TGGT1_230340 – Uncharacterized protein in Toxoplasma gondii

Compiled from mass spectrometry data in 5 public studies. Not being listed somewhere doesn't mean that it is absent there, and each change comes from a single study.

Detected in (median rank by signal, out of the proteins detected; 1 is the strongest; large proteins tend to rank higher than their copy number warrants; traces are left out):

- tachyzoites	rank 620 of 4400 (3 studies, 480 to 700)
- cultured cells	rank 500 of 2600 (1 study)

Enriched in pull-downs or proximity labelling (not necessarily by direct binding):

- TgTEP-TurboID vs wild type, 30 min biotin — streptavidin pull-downs of biotinylated proteins from Toxoplasma gondii RH tachyzoites — quantified only in TgTEP-TurboID 30 min (n=3)